Title: 5565955 (Tubulin beta chain), Aedes aegypti

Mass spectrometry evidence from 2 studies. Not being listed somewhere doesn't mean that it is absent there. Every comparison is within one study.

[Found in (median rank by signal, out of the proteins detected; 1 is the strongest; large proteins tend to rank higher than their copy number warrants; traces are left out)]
  testis (Aedes aegypti with Wolbachia pipientis)	no. 48 of 2400 (1 study)
  embryo (Aedes aegypti with Wolbachia pipientis)	no. 110 of 1000 (1 study)
  larva	no. 270 of 860 (1 study)